# Ccdc14, Coiled-coil domain-containing protein 14 in Mus musculus

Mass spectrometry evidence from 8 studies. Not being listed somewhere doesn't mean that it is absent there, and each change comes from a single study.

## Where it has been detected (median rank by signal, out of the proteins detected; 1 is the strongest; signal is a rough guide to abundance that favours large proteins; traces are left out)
* embryonic stem cells	no. 3900 of 5700 (3 studies, 2100 to 5100)

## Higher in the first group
* CD3/CD28 stimulation for 48 h vs not stimulated, Foxk1 knockout, in CD8+ T cells from wild-type mice: quantified only in KO 48 h (n=4)
* zygotene vs leptotene spermatocytes, in sorted male germ cells from mouse testis: 1.6-fold (n=3)
* early pachytene vs zygotene spermatocytes, in sorted male germ cells from mouse testis: 1.7-fold (n=3)

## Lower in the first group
* CYLD-deficient vs wild-type, day 3 of reprogramming, in mouse embryonic fibroblasts and early iPSC colonies during reprogramming with Yamanaka factors: 2.9-fold (n=3)
* day 3 vs day 0 of reprogramming, CYLD-deficient, in mouse embryonic fibroblasts and early iPSC colonies during reprogramming with Yamanaka factors: 3.1-fold (n=3)
* 50 nM rapamycin (40 h) vs DMSO in Ctu1 knockout cells, in mouse EPP2 pancreatic cancer cells with doxycycline-induced Cas9: 1.9-fold (n=5)
* Ndufs4 knockout vs non-targeting control, in allograft tumors of mouse melanoma cells grown in C57BL/6 mice: 1.7-fold (n=4)